**SBT5.4, Subtilisin-like protease SBT5.4 in Arabidopsis thaliana**

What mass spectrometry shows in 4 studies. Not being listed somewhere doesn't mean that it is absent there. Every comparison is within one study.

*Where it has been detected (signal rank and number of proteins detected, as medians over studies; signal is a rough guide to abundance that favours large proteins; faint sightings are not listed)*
• mature pollen — no. 360 of 3700 (1 study)
• seed — no. 2800 of 7800 (1 study)

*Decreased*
• seeds of Arabidopsis thaliana accession Cvi-0 vs seeds of Arabidopsis thaliana accession Col-0 | Cvi-0 vs Col-0, freshly harvested seeds, monosomal fraction | quantified only in Col FH mono (n=3)
• Arabidopsis thaliana plants | nitrogen starvation vs control with nitrogen, in atg5 knockout | 5.2× (n=4)